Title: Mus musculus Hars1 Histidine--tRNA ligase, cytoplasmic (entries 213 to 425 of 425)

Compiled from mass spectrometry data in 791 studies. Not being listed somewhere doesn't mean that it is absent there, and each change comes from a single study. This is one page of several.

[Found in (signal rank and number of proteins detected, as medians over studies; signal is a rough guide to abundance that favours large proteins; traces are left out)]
* caudate putamen — rank 580 of 1500 (1 study)
* hepatocytes — rank 1100 of 4900 (4 studies, 610 to 2600)
* intestinal organoids — rank 1000 of 4600 (3 studies, 830 to 1300)
* immortalized bone marrow-derived macrophages — rank 1000 of 4400 (5 studies, 320 to 1200)
* extensor digitorum longus muscle — rank 890 of 3400 (2 studies, 700 to 1100)
* spinal cord stem cell cultures — rank 1100 of 4900 (1 study)
* sublingual gland — rank 950 of 3900 (1 study)
* colon epithelial cells — rank 1200 of 5800 (4 studies, 760 to 2400)
* oocytes and preimplantation embryos — rank 790 of 2600 (1 study)
* peritoneal macrophages — rank 1300 of 6800 (1 study)
* bone marrow-derived dendritic cells (Mus musculus with Murine coronavirus) — rank 790 of 2600 (1 study)
* brainstem — rank 900 of 3300 (1 study)
* subcutaneous white adipose tissue — rank 1200 of 6100 (3 studies, 1100 to 1500)
* ML-1 cells — rank 1300 of 7000 (1 study)
* brown adipose tissue — rank 980 of 3800 (8 studies, middle half 890 to 1200)
* heart endothelial cells — rank 450 of 820 (1 study)
* distal colon — rank 1200 of 6000 (1 study)
* forepaw — rank 930 of 3500 (1 study)
* astrocytes — rank 1300 of 6800 (2 studies)
* hypothalamus — rank 950 of 3600 (8 studies, middle half 760 to 1100)
* GT1-7 cells — rank 970 of 3700 (1 study)
* bone marrow-derived dendritic cells — rank 860 of 2900 (2 studies, 820 to 900)
* Pfa1 embryonic fibroblasts — rank 700 of 1900 (1 study)
* hepatocellular carcinoma tumor — rank 530 of 1100 (1 study)
* calvarial osteoblasts — rank 1100 of 4800 (1 study)
* hematopoietic progenitor cells — rank 1300 of 6600 (1 study)
* striatum — rank 1200 of 5100 (9 studies, middle half 1000 to 1300)
* cerebral cortex — rank 1100 of 4800 (14 studies, middle half 920 to 1500)
* MH22a cells — rank 1300 of 6300 (1 study)
* proximal colon — rank 1300 of 5900 (1 study)
* skin — rank 850 of 2600 (4 studies, 590 to 1400)
* rectus femoris muscle — rank 860 of 2700 (1 study)
* right ventricle — rank 1200 of 4800 (4 studies, 1000 to 1500)
* dentate gyrus — rank 1000 of 3800 (2 studies, 1000 to 1100)
* liver — rank 1100 of 4500 (82 studies, middle half 910 to 1300)
* kidney medullary cells — rank 1100 of 4200 (1 study)
* bone marrow monocytes — rank 1100 of 4100 (1 study)
* forebrain — rank 1200 of 4700 (2 studies, 1100 to 1200)
* flexor digitorum brevis muscle — rank 700 of 1700 (1 study)
* gonadal white adipocytes — rank 1500 of 7600 (1 study)
* metaphase II oocytes — rank 710 of 1600 (1 study)
* hippocampus — rank 1100 of 4300 (41 studies, middle half 800 to 1500)
* MIN6 cells — rank 1300 of 5600 (2 studies, 1000 to 1600)
* left ventricle — rank 1200 of 4700 (6 studies, 1100 to 1600)
* γδT17 cells — rank 1400 of 6100 (1 study)
* lung — rank 1300 of 5700 (18 studies, middle half 1100 to 1600)
* cortical projection neurons — rank 680 of 1400 (1 study)
* kidney — rank 1300 of 5200 (24 studies, middle half 1200 to 1400)
* blood plasma — rank 760 of 1700 (2 studies, 650 to 860)
* pancreatic cancer cells — rank 1500 of 7100 (1 study)
* cortex — rank 1200 of 4200 (3 studies, 890 to 2300)
* cerebellum — rank 1200 of 4500 (10 studies, middle half 1100 to 1300)
* kidney tubules — rank 1400 of 6100 (2 studies, 1200 to 1600)
* lung endothelial cells — rank 550 of 900 (1 study)
* LSK hematopoietic stem and progenitor cells — rank 720 of 1500 (1 study)
* nucleus accumbens — rank 810 of 1900 (3 studies, 540 to 810)
* tear fluid — rank 680 of 1300 (2 studies, 580 to 780)
* podocytes — rank 1400 of 5500 (2 studies, 1300 to 1500)
* mammary tumor cells — rank 1000 of 2800 (2 studies, 790 to 1200)
* soleus muscle — rank 1300 of 4200 (5 studies, 760 to 1300)
* kidney cortex — rank 820 of 1800 (1 study)
* Hoxb8-derived neutrophils — rank 1200 of 3900 (1 study)
* primary myoblasts — rank 1400 of 5000 (2 studies, 960 to 1800)
* lacrimal gland — rank 760 of 1500 (1 study)
* splenic red pulp macrophages — rank 1600 of 6400 (1 study)
* liver endothelial cells — rank 1300 of 4100 (1 study)
* prostate — rank 1100 of 3100 (2 studies)
* alveolar macrophages — rank 1300 of 4000 (1 study)
* olfactory bulb — rank 1200 of 3600 (3 studies, 990 to 1400)
* cecum — rank 1300 of 4200 (1 study)
* retina — rank 1100 of 3100 (15 studies, middle half 810 to 1500)
* aortic arch — rank 910 of 1900 (2 studies, 850 to 970)
* gastrocnemius muscle — rank 1100 of 3100 (6 studies, 370 to 1400)
* heart — rank 1300 of 3700 (32 studies, middle half 1100 to 1500)
* hippocampal CA pyramidal cell layer — rank 1300 of 3800 (1 study)
* suprachiasmatic nucleus — rank 820 of 1500 (1 study)
* triceps brachii muscle — rank 960 of 2000 (1 study)
* heart infarct border zone — rank 1200 of 2900 (1 study)
* C2C12 myotubes — rank 1300 of 3700 (4 studies, 700 to 1600)
* sperm — rank 1500 of 4600 (2 studies, 1200 to 1800)
* lymph node fibroblastic reticular cells — rank 1200 of 2800 (1 study)
* splenic CD4+ T cells — rank 920 of 1700 (1 study)
* mixed forebrain culture — rank 1300 of 3300 (1 study)
* cornea — rank 750 of 1100 (1 study)
* brain endothelial cells — rank 1500 of 4300 (5 studies, 560 to 1700)
* hippocampal neurons — rank 2000 of 8000 (1 study)
* bone marrow-derived macrophages (Mus musculus with Mycobacterium avium) — rank 1100 of 2100 (1 study)
* glomerular endothelial cells — rank 1500 of 4000 (1 study)
* dentate gyrus granule cell layer — rank 1400 of 3700 (1 study)
* superior mesenteric artery — rank 1100 of 2400 (1 study)
* synovial fluid — rank 1000 of 2000 (1 study)
* primary hepatocytes — rank 1600 of 4900 (2 studies, 1000 to 2300)
* KP-1 cells — rank 1400 of 3600 (1 study)
* glomerulus — rank 1500 of 4100 (4 studies, 440 to 2800)
* Hoxb8-FL cells — rank 1200 of 2600 (1 study)
* tendon — rank 1400 of 3600 (1 study)
* quadriceps muscle — rank 1300 of 3100 (3 studies, 560 to 1400)
* small intestine epithelium — rank 1600 of 4200 (2 studies, 1400 to 1700)
* RIL-175 cells — rank 1100 of 1900 (1 study)
* tibialis anterior muscle — rank 1100 of 2000 (3 studies, 380 to 1300)
* mesangial cells — rank 1500 of 3500 (1 study)
* lineage-negative bone marrow cells — rank 1600 of 4000 (1 study)
* cerebrospinal fluid — rank 1200 of 1800 (1 study)
* cecal submucosal edema — rank 1200 of 2100 (1 study)
* motor cortex — rank 1200 of 2100 (1 study)
* intestinal crypts — rank 1700 of 3800 (2 studies, 1400 to 2000)
* gastric epithelial cells — rank 2000 of 4400 (1 study)
* medial prefrontal cortex — rank 1500 of 2400 (1 study)
* intestinal epithelial cells — rank 2700 of 7300 (1 study)
* kidney (Mus musculus with Mouse kidney parvovirus) — rank 1500 of 2100 (1 study)
* colon epithelium (Mus musculus with Citrobacter rodentium) — rank 2700 of 6300 (1 study)
* hippocampal graft (Homo sapiens with Mus musculus) — rank 4200 of 7600 (1 study)

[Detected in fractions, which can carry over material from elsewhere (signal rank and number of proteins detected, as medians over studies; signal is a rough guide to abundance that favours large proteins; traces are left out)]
* stem cells, chromatin — rank 220 of 4300 (1 study)
* SCLC cells, extracellular vesicles — rank 220 of 2300 (1 study)
* embryonic fibroblasts, cytoplasm — rank 220 of 2000 (1 study)
* gastrocnemius muscle, soluble fraction — rank 360 of 4300 (1 study)
* Renca cells, extracellular vesicles — rank 160 of 840 (1 study)
* cortical cultures, culture medium — rank 290 of 2500 (1 study)
* MIN6 cells, culture medium — rank 200 of 1100 (1 study)
* skeletal muscle, cytosol — rank 240 of 1500 (1 study)
* C2C12 cells, cytoplasm — rank 550 of 6900 (1 study)
* embryonic fibroblasts, culture medium — rank 320 of 2300 (2 studies, 170 to 470)
* pancreatic cancer cells, culture medium — rank 350 of 2800 (1 study)
* liver, post-nuclear supernatant — rank 450 of 3800 (1 study)
* bone marrow c-Kit+ cells, culture medium — rank 240 of 1000 (1 study)
* cortical cultures, culture medium (Mus musculus with Human alphaherpesvirus 1) — rank 380 of 2600 (1 study)
* hepatic stellate cells, cytosol — rank 420 of 3100 (1 study)
* brain endothelial cells, culture medium — rank 350 of 2000 (1 study)
* bone marrow, cytoplasm — rank 680 of 7300 (1 study)
* primary myoblasts, cytoplasm — rank 490 of 3800 (1 study)
* astrocytes, culture medium — rank 470 of 3400 (1 study)
* MC38 cells, culture medium — rank 340 of 1800 (1 study)
* mesothelial cells, cytosol — rank 550 of 4200 (1 study)
* T-cell blasts, exosomes — rank 520 of 3500 (1 study)
* small intestinal epithelial cells, cytosol — rank 670 of 4900 (1 study)
* bone marrow-derived macrophages, culture medium — rank 340 of 1200 (1 study)
* prefrontal cortex, synaptic membranes — rank 540 of 3100 (1 study)
* embryonic stem cells, cytosol — rank 580 of 3300 (1 study)
* 9091 pancreatic cancer cells, culture medium — rank 560 of 2700 (1 study)
* hippocampus, synaptic membranes — rank 630 of 2900 (1 study)
* cerebellum, synaptic membranes — rank 650 of 3000 (1 study)
* brain microvessels, microvascular fragments — rank 1100 of 9100 (1 study)
* bone marrow neutrophils, neutrophil extracellular traps (Mus musculus with SFTS virus) — rank 780 of 4200 (1 study)
* iKras PDAC cells, OOPS organic phase — rank 630 of 2600 (1 study)
* cortical neuron neurites, neurites — rank 860 of 4500 (1 study)
* brain, synaptic vesicles — rank 720 of 3100 (1 study)
* hippocampus, cytosol — rank 1100 of 7800 (1 study)
* skeletal muscle, soluble fraction — rank 740 of 3100 (1 study)
* cancer-associated fibroblasts, culture medium — rank 800 of 3400 (1 study)
* pancreas, soluble fraction — rank 860 of 4000 (1 study)
* cerebral cortex, cytosol — rank 1200 of 8200 (1 study)
* retina photoreceptor segments, photoreceptor segments — rank 760 of 3000 (1 study)
* spinal cord, insoluble fraction — rank 860 of 3800 (1 study)
* striatum, synaptic membranes — rank 770 of 3000 (1 study)
* liver, cytoplasm — rank 1200 of 6600 (1 study)
* T-cell blasts, T-cell immunological synaptosomes — rank 840 of 3300 (1 study)
* heart left ventricle, soluble fraction — rank 940 of 3800 (1 study)
* embryonic fibroblasts, membranes — rank 930 of 3700 (1 study)
* retina outer nuclear layer, outer nuclear layer — rank 870 of 3200 (1 study)
* brown adipose tissue, mitochondria — rank 1100 of 4300 (1 study)
* heart, membranes — rank 1200 of 4900 (1 study)
* bone marrow neutrophils, neutrophil extracellular traps — rank 1100 of 4600 (1 study)
* cerebral cortex, synaptoneurosomes — rank 1600 of 8600 (1 study)
* embryonic stem cells, nucleus — rank 1100 of 4200 (1 study)
* cortical neuron soma, soma — rank 1400 of 5800 (1 study)
* hippocampus, synaptosomes — rank 1300 of 5000 (3 studies, 800 to 2300)
* lung, nuclear extract — rank 1600 of 7400 (1 study)
* cerebral cortex, synaptosomes — rank 1500 of 6400 (2 studies, 820 to 2200)
* brain, membranes — rank 1300 of 4600 (1 study)
* gonadal white adipocytes, culture medium — rank 1700 of 6900 (1 study)
* bone marrow, membranes — rank 1900 of 8500 (1 study)
* liver, nuclear extract — rank 1800 of 6500 (1 study)

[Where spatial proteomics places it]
* cytosol — RAW264.7 cells
* cytoplasm — liver

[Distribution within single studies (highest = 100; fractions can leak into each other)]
* thymus 100, spleen 78, kidney 26, lung 19
* skeletal muscle 100, muscle-tendon junction 82, tendon 38
* BV-2 cells 100, cultured microglia 97, microglia 43
* fractions of neural stem cells: cytosol 100, whole 50, nucleus 15
* fractions of 4T1 cells: motile vesicles 100, 2800 g pellet 76, large extracellular vesicles 75, blebbisomes 74, down to small extracellular vesicles 23

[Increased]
* conditioned medium of lethally irradiated mouse 3T3-J2 fibroblast feeder cells; low-quality vs standard-quality feeder layer, medium at 16 h: 1.8× (n=3)
* B cells purified from lymph nodes of adult C57BL/6 mice; anti-IgM (40 h) vs naive: 1.5× (n=3)
* mouse embryonic fibroblasts and early iPSC colonies during reprogramming with Yamanaka factors; day 3 vs day 0 of reprogramming, wild-type: 2.1× (n=3)
* mouse E14Tg2a embryonic stem cells; serum/LIF steady state vs 2iL ground state: 1.6× (n=3)
* heart tissue of mice; heterozygous Chchd10 mutant knock-in vs wild type: 1.3× (n=4)
* SILAC heavy-labelled mouse MIN6 insulinoma cells; obese-mouse adipocyte EVs (ultracentrifugation) vs vehicle: 1.7× (n=4)
* purified monocytic myeloid-derived suppressor cells differentiated ex vivo from bone marrow of C57BL/6 mice vs ex vivo differentiated bone marrow-derived myeloid cells of C57BL/6 mice cultured in B16F0-MCSF conditioned medium; monocytic MDSC vs TAM: 2.4× (n=3)
* mouse NIH-3T3 fibroblasts; valinomycin with oleic acid vs valinomycin alone: 1.5× (n=3)

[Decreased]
* brain of mice; aged vs postnatal day 25: 4.1× (n=3)
* brain of C57BL/6J mice; 4 weeks vs 1 week of age: 1.5× (n=9)
* decellularized extracellular matrix of colon from mice; DSS colitis day 80 vs healthy: 2.1× (n=5)
* EpCAM+ colonic epithelial cells sorted from distal colon of C57BL/6 mice; CRM12 C. rodentium-attached cells (6 dpi) vs uninfected: 1.3× (n=3)
* mouse embryonic fibroblasts and early iPSC colonies during reprogramming with Yamanaka factors; CYLD-deficient vs wild-type, day 3 of reprogramming: 2.5× (n=3)
* mouse embryonic fibroblasts and early iPSC colonies during reprogramming with Yamanaka factors; CYLD-deficient vs wild-type, day 4 of reprogramming: 2.7× (n=3)
* serum-free conditioned medium of mouse RAW264.7 macrophage cells; DMXAA (4 h) vs DMSO: 1.5× (n=3)
* sorted blood reticulocytes of mice; Ube2h conditional knockout (Vav1-Cre) vs wild type: 1.4× (n=3)

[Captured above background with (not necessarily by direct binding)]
* anti-FLAG pull-downs from Eif4a2-knockout mouse embryonic stem cells; FLAG-Eif4a2 isoform 1 pull-down vs empty FLAG vector: quantified only in Eif4a2 iso1 (n=3)
* streptavidin pull-downs of TurboID-biotinylated proteins from hippocampus-cortex of adult C57BL/6J mice expressing TurboID in neurons after 5 days of biotin in drinking water; BIN1 isoform 1-TurboID vs cytosolic TurboID proximity labeling: 2.2× (n=9)
* streptavidin pull-downs from mouse N2a cells stably expressing myc-APEX2-CCNF; APEX2-CCNF biotinylation with biotin-phenol vs without biotin-phenol: quantified only in with biotin-phenol (n=3)
* streptavidin pull-downs of TurboID-biotinylated proteins from mouse N2a neuroblastoma cells stably expressing TurboID, labelled with 50 µM biotin for 30 min; BIN1 isoform 1-TurboID vs cytosolic TurboID proximity labeling: 2.9× (n=3)
* sciatic nerve axoplasm of mice, pulled down with biotinylated RNA; B2 SINE 5' fragment RNA pull-down vs biotin-only pull-down: 3.5× (n=3)
* sciatic nerve axoplasm of mice, pulled down with biotinylated RNA; B2 SINE 3' fragment RNA pull-down vs biotin-only pull-down: 3.2× (n=3)

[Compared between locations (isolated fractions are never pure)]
* extracellular vesicles from mouse 4T1 breast cancer cells; MoVes vs small EVs: 4.7× higher (n=3)
* Mus musculus; GFP-positive interneurons vs GFP-negative cells, both from sham mice: 1.6× higher (n=6)
* Mus musculus; dorsal spinal cord vs dorsal root ganglia: 1.8× higher (n=6)
* Mus musculus nuclear extract; kidney vs liver, ZT4: 1.7× lower (n=3)
* Mus musculus nuclear extract; lung vs liver, ZT7: 1.9× higher (n=3)
* mouse neural stem cells; nucleus vs whole cell input: 3.4× lower (n=4)
* mouse neural stem cells; nucleus vs cytosol: 6.8× lower (n=4)
* Mus musculus T-cell blasts; exosomes vs parental cell lysate: 1.9× lower (n=3)
* Mus musculus T-cell blasts; TIS vs parental cell lysate: 2.3× lower (n=3)
* soleus muscle of mice, dissected into parts; tendon vs central muscle: 2.8× lower (n=4)
* soleus muscle of mice, dissected into parts; tendon vs muscle-tendon junction: 2.2× lower (n=4)

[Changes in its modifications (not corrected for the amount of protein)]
* S27 phosphorylation (Q61035): cultured hippocampal neurons from mouse embryos (DIV21); high KCl (56 mM, 5 min) vs low KCl (5.6 mM, 5 min): 1.6× higher (n=4)